== Plasmodium falciparum PF3D7_1413200 Sperm-specific protein Don juan ==

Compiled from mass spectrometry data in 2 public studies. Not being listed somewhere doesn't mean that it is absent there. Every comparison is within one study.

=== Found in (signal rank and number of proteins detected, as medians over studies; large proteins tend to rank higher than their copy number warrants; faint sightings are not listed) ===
• cultured cells; no. 440 of 4100 (1 study)
• gametocytes; no. 700 of 4300 (1 study)
• stage V gametocytes; no. 1100 of 2300 (1 study)

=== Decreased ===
• Plasmodium falciparum parasites in cultured human red blood cells, whole cell lysate | GID1 knockout vs wild type | 1.6× (n=5)
• Plasmodium falciparum parasites in cultured human red blood cells, whole cell lysate | GID2 knockout vs wild type | 1.8× (n=5)
• Plasmodium falciparum gametocytes in cultured human red blood cells | GD1 knockout vs wild type, day 3 | 2.3× (n=5)
• Plasmodium falciparum gametocytes in cultured human red blood cells | GD1 knockout vs wild type, day 5 | 3.4× (n=5)
• Plasmodium falciparum IGP2 gametocytes in cultured human red blood cells | DPL deletion vs wild type, day 9 | 1.6× (n=4)
• Plasmodium falciparum IGP2 gametocytes in cultured human red blood cells | DPL deletion vs wild type, day 12 | 1.9× (n=4)